## gpa-16 – Guanine nucleotide-binding protein alpha-16 subunit in Caenorhabditis elegans

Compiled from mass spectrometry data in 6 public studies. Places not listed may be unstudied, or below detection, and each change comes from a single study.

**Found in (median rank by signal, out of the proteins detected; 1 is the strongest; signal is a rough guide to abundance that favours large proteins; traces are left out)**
* whole organism [rank 2700 of 4200 (2 studies, 1800 to 3500)]
* whole body [rank 3300 of 5800 (2 studies, 3100 to 3500)]
* young adult [rank 3200 of 4900 (1 study)]
* L4 larva [rank 4100 of 6000 (1 study)]

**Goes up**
* adult day 12 vs adult day 2, both control RNAi — whole adult Caenorhabditis elegans worms fed E. coli HT115 — 1.5-fold (n=5)